Title: Cytochrome c oxidase subunit 5B, mitochondrial (COX5B) in Equus caballus

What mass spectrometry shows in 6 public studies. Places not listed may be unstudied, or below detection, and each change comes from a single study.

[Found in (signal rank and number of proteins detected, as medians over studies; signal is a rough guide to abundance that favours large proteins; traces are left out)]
  right ventricle  #170 of 4600 (1 study)
  left atrium  #140 of 3100 (3 studies, 66 to 160)
  left ventricle  #160 of 3600 (2 studies, 130 to 190)
  right atrium  #190 of 3900 (2 studies, 150 to 230)
  deep digital flexor tendon  #860 of 3900 (1 study)
  common digital extensor tendon  #1000 of 3800 (1 study)
  dental pulp  #560 of 880 (1 study)
  superficial digital flexor tendon  #1300 of 4600 (1 study)
  myofibroblasts  #1600 of 3200 (1 study)